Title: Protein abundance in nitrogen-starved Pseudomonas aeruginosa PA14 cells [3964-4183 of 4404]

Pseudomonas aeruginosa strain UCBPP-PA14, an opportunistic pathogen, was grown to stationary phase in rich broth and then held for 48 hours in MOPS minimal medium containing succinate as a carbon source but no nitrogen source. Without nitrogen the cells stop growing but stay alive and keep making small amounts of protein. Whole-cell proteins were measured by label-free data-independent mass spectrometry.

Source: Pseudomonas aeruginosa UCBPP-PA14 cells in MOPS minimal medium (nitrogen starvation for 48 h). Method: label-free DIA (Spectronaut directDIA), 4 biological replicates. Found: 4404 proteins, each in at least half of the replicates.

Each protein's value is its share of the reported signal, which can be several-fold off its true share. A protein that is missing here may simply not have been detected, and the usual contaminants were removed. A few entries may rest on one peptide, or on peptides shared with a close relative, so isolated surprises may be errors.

3964. cupB6 (Fimbrial protein cupB6)	0.83 ppm
3965. PA14_02730 (Putative dihydrodipicolinate synthetase)	0.83 ppm
3966. PA14_34030 (Type VI secretion system tube protein Hcp)	0.82 ppm
3967. PA14_50920 (Glycine transporter domain-containing protein)	0.82 ppm
3968. PA14_60590 (NADAR domain-containing protein)	0.82 ppm
3969. PA14_57640 (Tetratricopeptide repeat protein)	0.82 ppm
3970. PA14_44580 (CbrC family protein)	0.82 ppm
3971. PA14_65820 (Putative acyl-CoA dehydrogenase)	0.81 ppm
3972. PA14_21650 (Uncharacterized protein)	0.81 ppm
3973. PA14_33840 (Putative transcriptional regulator)	0.81 ppm
3974. PA14_36700 (Putative membrane protein)	0.81 ppm
3975. PA14_36370 (Putative glutamate--cysteine ligase 2)	0.81 ppm
3976. PA14_05120 (YggU family protein)	0.8 ppm
3977. PA14_02110 (Putative GGDEF domain)	0.8 ppm, found in 2 of 4
3978. PA14_56050 (Putative membrane protein)	0.79 ppm
3979. glcF (Glycolate oxidase iron-sulfur subunit)	0.79 ppm
3980. PA14_16730 (DUF72 domain-containing protein)	0.79 ppm
3981. mtlR (Transcriptional regulator MtlR)	0.79 ppm
3982. PA14_21530 (Putative ankyrin domain protein)	0.78 ppm
3983. PA14_54940 (Putative siderophore biosynthesis enzyme)	0.78 ppm, found in 3 of 4
3984. rnfB (Ion-translocating oxidoreductase complex subunit B)	0.77 ppm, found in 3 of 4
3985. PA14_03530 (Probable transcriptional regulator)	0.77 ppm
3986. PA14_35050 (Putative protease)	0.76 ppm, found in 3 of 4
3987. PA14_28460 (DUF2789 domain-containing protein)	0.76 ppm
3988. PA14_65900 (Putative transcriptional regulator, TetR family)	0.76 ppm
3989. mdcH (Malonyl CoA-acyl carrier protein transacylase)	0.75 ppm
3990. PA14_49040 (J domain-containing protein)	0.75 ppm
3991. PA14_43140 (Putative transcriptional regulator, MarR family)	0.74 ppm
3992. PA14_33600 (Putative iron-regulated membrane protein)	0.74 ppm
3993. PA14_15290 (Putative regulatory protein)	0.74 ppm
3994. PA14_48970 (Helix destabilizing protein of bacteriophage Pf1)	0.74 ppm
3995. pvrR (Two component response regulator)	0.72 ppm
3996. rsuA (Pseudouridine synthase)	0.72 ppm, found in 2 of 4
3997. PA14_08260 (Putative minor tail protein L)	0.72 ppm, found in 2 of 4
3998. exoU (ExoU)	0.71 ppm
3999. PA14_45710 (TPM_phosphatase domain-containing protein)	0.71 ppm
4000. PA14_61350 (CPXCG motif-containing cysteine-rich protein)	0.7 ppm
4001. rarD (Putative permease)	0.7 ppm
4002. tis1 (Immune protein Tis1)	0.7 ppm
4003. PA14_42980 (Putative ClpA/B-type protease)	0.7 ppm, found in 2 of 4
4004. ureF (Urease accessory protein UreF)	0.7 ppm
4005. PA14_61550 (Spore coat protein U/FanG domain-containing protein)	0.69 ppm
4006. PA14_10120 (Possible LysR family transcription regulator)	0.68 ppm
4007. PA14_42030 (Gluconolaconase)	0.68 ppm
4008. PA14_50510 (DUF2288 domain-containing protein)	0.68 ppm
4009. pfeA (Ferric enterobactin receptor)	0.68 ppm
4010. dctQ (Probable C4-dicarboxylate transporter)	0.68 ppm
4011. PA14_47340 (Putative Histidine triad (HIT) family protein)	0.67 ppm
4012. PA14_18850 (Putative lyase)	0.67 ppm
4013. PA14_03730 (Putative fatty acid desaturase)	0.67 ppm, found in 2 of 4
4014. PA14_28580 (Methionine aminopeptidase)	0.67 ppm
4015. PA14_20640 (Putative membrane protein)	0.66 ppm
4016. PA14_53840 (DUF3509 domain-containing protein)	0.66 ppm
4017. maf (dTTP/UTP pyrophosphatase)	0.66 ppm
4018. PA14_10020 (GGACT domain-containing protein)	0.66 ppm
4019. PA14_40650 (Secreted protein)	0.66 ppm, found in 3 of 4
4020. PA14_22500 (Possible protein-disulfide isomerase)	0.66 ppm
4021. pydA (Dihydrothymine dehydrogenase)	0.65 ppm, found in 3 of 4
4022. PA14_34800 (Putative transporter, LysE family)	0.65 ppm
4023. PA14_16300 (MexR antirepressor ArmR)	0.64 ppm
4024. PA14_43180 (Putative short-chain dehydrogenase)	0.64 ppm
4025. PA14_59830 (DNA helicase)	0.64 ppm
4026. PA14_70120 (Putative MFS transporter)	0.63 ppm
4027. PA14_23610 (Putative hydrolase)	0.63 ppm
4028. PA14_38880 (Pentapeptide repeat-containing protein)	0.63 ppm, found in 3 of 4
4029. PA14_33520 (Putative thioesterase)	0.63 ppm, found in 3 of 4
4030. merT (Mercuric transport protein MerT)	0.63 ppm
4031. PA14_07060 (Metallophos domain-containing protein)	0.63 ppm
4032. PA14_11920 (CidA/LrgA family protein)	0.63 ppm
4033. PA14_03590 (Putative membrane protein)	0.62 ppm
4034. PA14_38730 (Uncharacterized MFS-type transporter PA14_38730)	0.62 ppm
4035. PA14_51080 (Putative dioxygenase)	0.62 ppm
4036. PA14_70060 (Putative lipoprotein)	0.62 ppm
4037. acoC (Putative hydrolase)	0.61 ppm
4038. PA14_53450 (DUF3565 domain-containing protein)	0.61 ppm
4039. PA14_73200 (Peptidase_M23 domain-containing protein)	0.61 ppm
4040. mvfR (Transcriptional regulator MvfR)	0.6 ppm
4041. ccmC (Heme exporter protein C)	0.6 ppm
4042. PA14_04850 (Uncharacterized protein)	0.59 ppm
4043. PA14_27870 (Chromosome partitioning protein ParA)	0.59 ppm
4044. PA14_35770 (EamA domain-containing protein)	0.59 ppm
4045. PA14_00530 (Lipoprotein)	0.59 ppm
4046. PA14_31240 (Putative nrbE-like protein)	0.58 ppm
4047. PA14_24570 (DNA-binding protein)	0.57 ppm
4048. PA14_05790 (Putative permease for cytosine/purines, uracil, thiamine, allantoin)	0.57 ppm
4049. glcD (Glycolate oxidase subunit GlcD)	0.57 ppm
4050. PA14_15660 (Probable oxidoreductase)	0.57 ppm, found in 3 of 4
4051. PA14_54230 (ABC transporter substrate-binding protein)	0.57 ppm
4052. PA14_71020 (Putative BC-type proline/glycine betaine transport system, permease component)	0.56 ppm
4053. PA14_15700 (Putative amino acid permease)	0.56 ppm
4054. PA14_20070 (Protein PsiE)	0.56 ppm
4055. fkl (Peptidyl-prolyl cis-trans isomerase)	0.55 ppm
4056. hpcB (Homoprotocatechuate 2,3-dioxygenase)	0.55 ppm
4057. ycjJ (Putative amino acid/amine transport protein)	0.55 ppm
4058. acoR (Transcriptional regulator AcoR)	0.54 ppm
4059. popD (Translocator outer membrane protein PopD)	0.54 ppm, found in 3 of 4
4060. PA14_47510 (Putative hydrolase)	0.54 ppm
4061. PA14_39360 (Putative sigma-54 dependent transcriptional regulator)	0.54 ppm
4062. bcr (Bcr/CflA family efflux transporter)	0.54 ppm
4063. nosR (NosR Regulatory protein for N2O reductase)	0.54 ppm
4064. PA14_44570 (Putative short-chain dehydrogenase)	0.53 ppm
4065. PA14_68050 (Putative membrane protein)	0.53 ppm
4066. PA14_32310 (Uncharacterized protein)	0.53 ppm
4067. mapB (Methionine aminopeptidase)	0.53 ppm
4068. PA14_69580 (Uncharacterized protein)	0.53 ppm
4069. PA14_52900 (Probable acyl-CoA dehydrogenase)	0.52 ppm
4070. PA14_36650 (CBS domain-containing protein)	0.52 ppm
4071. PA14_28840 (Putative helicase)	0.52 ppm
4072. PA14_22190 (Uncharacterized protein)	0.52 ppm, found in 2 of 4
4073. PA14_43440 (Putative enoyl-CoA hydratase/isomerase)	0.51 ppm, found in 3 of 4
4074. PA14_19650 (Putative membrane protein)	0.51 ppm
4075. PA14_39540 (Putative ferredoxin)	0.51 ppm
4076. PA14_40030 (Putative enzyme)	0.51 ppm
4077. PA14_07420 (DUF4375 domain-containing protein)	0.51 ppm
4078. rlmF (Ribosomal RNA large subunit methyltransferase F)	0.51 ppm
4079. PA14_60040 (Antitoxin ParD)	0.51 ppm
4080. PA14_32720 (Probable transmembrane sensor)	0.51 ppm, found in 3 of 4
4081. atsA (Arylsulfatase)	0.51 ppm
4082. PA14_18090 (Bcr/CflA family efflux transporter)	0.5 ppm
4083. PA14_28210 (Uncharacterized protein)	0.5 ppm
4084. PA14_15180 (Putative ABC transport system, membrane protein)	0.5 ppm
4085. PA14_27290 (YjiS-like domain-containing protein)	0.49 ppm
4086. PA14_21280 (Putative membrane protein)	0.49 ppm
4087. PA14_48400 (Uncharacterized protein)	0.49 ppm
4088. czcB (Cobalt/zinc/cadmium efflux RND transporter, membrane fusion protein, CzcB famil)	0.49 ppm
4089. PA14_46200 (Putative membrane protein)	0.49 ppm
4090. PA14_63190 (Putative membrane protein)	0.49 ppm
4091. PA14_63730 (Putative transporter)	0.49 ppm
4092. PA14_37870 (Putative peptide ABC transporter, permease protein)	0.48 ppm
4093. PA14_26000 (Putative magnesium chelatase)	0.48 ppm
4094. PA14_26070 (Putative cytochrome b561)	0.48 ppm
4095. spcU (SpcU)	0.48 ppm, found in 3 of 4
4096. PA14_48510 (Uncharacterized protein)	0.48 ppm
4097. speB1 (Agmatinase)	0.48 ppm, found in 3 of 4
4098. PA14_20060 (DUF3509 domain-containing protein)	0.48 ppm
4099. PA14_11880 (Putative lipoprotein)	0.47 ppm
4100. hpcD (5-carboxymethyl-2-hydroxymuconate isomerase)	0.47 ppm
4101. PA14_03000 (3-dehydroshikimate dehydratase)	0.47 ppm
4102. PA14_05010 (DUF1329 domain-containing protein)	0.46 ppm, found in 3 of 4
4103. sfnR (Putative sigma54-dependent transcriptional regulator)	0.46 ppm
4104. PA14_31360 (DUF1641 domain-containing protein)	0.46 ppm
4105. PA14_32930 (Secreted protein)	0.46 ppm, found in 3 of 4
4106. phaC (Uncharacterized protein)	0.46 ppm
4107. PA14_40130 (Putative acetyltransferase)	0.45 ppm
4108. PA14_55070 (Transposase)	0.45 ppm
4109. acpD (FMN dependent NADH:quinone oxidoreductase)	0.45 ppm
4110. PA14_64240 (UPF0056 inner membrane protein)	0.45 ppm
4111. PA14_53530 (Metal-dependent hydrolase)	0.44 ppm
4112. PA14_49850 (DUF2025 domain-containing protein)	0.44 ppm, found in 3 of 4
4113. rubA2 (Rubredoxin)	0.44 ppm
4114. PA14_37760 (Putative MFS transporter)	0.44 ppm
4115. PA14_34020 (GPW_gp25 domain-containing protein)	0.43 ppm
4116. PA14_21600 (Putative membrane protein)	0.43 ppm
4117. PA14_24810 (Putative hydrolase)	0.42 ppm
4118. PA14_41300 (Uncharacterized protein)	0.42 ppm
4119. PA14_63450 (Type II toxin-antitoxin system RelE/ParE family toxin)	0.42 ppm
4120. PA14_34540 (Putative xenobiotic compound monooxygenase, DszA family)	0.41 ppm
4121. PA14_66700 (Putative nuclease)	0.41 ppm, found in 3 of 4
4122. pirS (Histidine kinase)	0.41 ppm
4123. PA14_54550 (DUF1468 domain-containing protein)	0.4 ppm
4124. PA14_18800 (Putative heavy metal binding protein)	0.4 ppm, found in 3 of 4
4125. PA14_35070 (Putative transcriptional regulator, AraC family)	0.4 ppm
4126. pcaH (Protocatechuate 3,4-dioxygenase, beta subunit)	0.4 ppm, found in 3 of 4
4127. PA14_02390 (Putative transcriptional regulator)	0.4 ppm, found in 3 of 4
4128. fiuR (Putative transmembrane sensor)	0.4 ppm
4129. PA14_36360 (Putative small intergral membrane protein)	0.39 ppm
4130. uppP (Undecaprenyl-diphosphatase)	0.39 ppm
4131. nirE (Uroporphyrinogen-III C-methyltransferase)	0.38 ppm, found in 2 of 4
4132. PA14_46510 (Uncharacterized protein)	0.38 ppm
4133. PA14_64990 (Putative phospholipase)	0.38 ppm
4134. PA14_66040 (Putative acyl-CoA dehydrogenase)	0.38 ppm
4135. kguT (Putative 2-ketogluconate transporter)	0.38 ppm
4136. PA14_02460 (Proton-translocating NAD(P)(+) transhydrogenase)	0.38 ppm, found in 3 of 4
4137. PA14_02070 (Putative xanthine/uracil permease)	0.38 ppm, found in 3 of 4
4138. PA14_29830 (Putative methyltransferase)	0.38 ppm
4139. glnP (Putative amino acid transport system permease)	0.38 ppm
4140. gltS (Sodium/glutamate symporter)	0.37 ppm
4141. PA14_59960 (Thioredoxin domain-containing protein)	0.37 ppm, found in 3 of 4
4142. PA14_20480 (Secreted protein)	0.37 ppm
4143. PA14_24830 (Putative glutathione S-transferase)	0.36 ppm
4144. PA14_49290 (TerC family protein)	0.36 ppm
4145. popB (Translocator protein PopB)	0.36 ppm, found in 3 of 4
4146. PA14_46550 (Possible ribonuclease)	0.36 ppm
4147. PA14_08100 (Phage tail assembly protein)	0.35 ppm
4148. PA14_08030 (Putative phage baseplate assembly protein)	0.35 ppm
4149. PA14_20920 (Class I SAM-dependent methyltransferase)	0.35 ppm
4150. yegQ (Putative peptidase)	0.35 ppm, found in 3 of 4
4151. phzD1 (Phenazine biosynthesis protein PhzD)	0.35 ppm, found in 3 of 4
4152. PA14_56480 (Metal-dependent amidase/aminoacylase/carboxypeptid)	0.35 ppm
4153. ybcI (Putative membrane-bound metal-dependent hydrolase)	0.34 ppm
4154. PA14_65760 (NAD(P)H quinone oxidoreductase)	0.34 ppm, found in 3 of 4
4155. PA14_32370 (Putative DNA damage-inducible protein)	0.34 ppm, found in 3 of 4
4156. PA14_59610 (Uncharacterized protein)	0.33 ppm, found in 3 of 4
4157. mtlk (Putative ATP-binding component of ABC maltose/mannitol transporter)	0.33 ppm, found in 3 of 4
4158. ygjP (Putative metal-dependent hydrolase)	0.33 ppm
4159. PA14_54070 (Secreted protein)	0.33 ppm
4160. pilV2 (Type IV B pilus protein)	0.33 ppm
4161. PA14_08050 (Putative tail fiber protein)	0.33 ppm, found in 3 of 4
4162. nuoK (NADH-quinone oxidoreductase subunit K)	0.33 ppm
4163. PA14_37730 (Putative TonB dependent receptor)	0.32 ppm
4164. PA14_46600 (Putative dehydrogenase/reductase)	0.32 ppm
4165. PA14_04530 (Secreted protein)	0.32 ppm
4166. PA14_13210 (DUF2188 domain-containing protein)	0.32 ppm
4167. PA14_56390 (Putative acyltransferase)	0.32 ppm, found in 3 of 4
4168. PA14_69300 (Putative iron permease protein)	0.32 ppm
4169. PA14_37440 (Putative MFS transporter)	0.32 ppm, found in 2 of 4
4170. PA14_63780 (Uncharacterized protein)	0.32 ppm
4171. PA14_47390 (Putative transmembrane sensor)	0.32 ppm, found in 3 of 4
4172. narH (Respiratory nitrate reductase beta subuni)	0.32 ppm
4173. PA14_36110 (Putative hydrolase)	0.32 ppm
4174. pscC (Type 3 secretion system secretin)	0.32 ppm
4175. PA14_10080 (SnoaL-like domain-containing protein)	0.31 ppm
4176. PA14_18860 (Methyltranfer_dom domain-containing protein)	0.31 ppm, found in 3 of 4
4177. citA (Citrate transporter)	0.31 ppm
4178. PA14_54890 (Saccharopine dehydrogenase)	0.31 ppm, found in 3 of 4
4179. PA14_72700 (Putative N-formylglutamate amidohydrolase)	0.31 ppm
4180. PA14_39090 (Uncharacterized protein)	0.31 ppm, found in 3 of 4
4181. PA14_00490 (Putative hemolysin activation/secretion protein)	0.3 ppm
4182. PA14_28200 (DUF3592 domain-containing protein)	0.3 ppm
4183. rcsC (Histidine kinase)	0.3 ppm, found in 2 of 4